== Arabidopsis thaliana RPS2B Small ribosomal subunit protein uS5y/uS5u/uS5v [Q93VB8] ==

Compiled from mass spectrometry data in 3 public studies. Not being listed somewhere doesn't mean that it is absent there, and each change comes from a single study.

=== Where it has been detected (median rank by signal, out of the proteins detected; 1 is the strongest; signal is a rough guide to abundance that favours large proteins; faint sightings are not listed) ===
- embryo [#9 of 1900 (1 study)]
- seed [#470 of 1400 (1 study)]

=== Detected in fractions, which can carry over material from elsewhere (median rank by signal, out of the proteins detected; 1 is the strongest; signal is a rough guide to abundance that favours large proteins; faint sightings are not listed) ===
- cultured cells, clathrin-coated vesicles [#310 of 3400 (1 study)]

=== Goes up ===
- seeds of Arabidopsis thaliana Col-0 | 26 h vs 6 h after imbibition | 2.2x (n=3)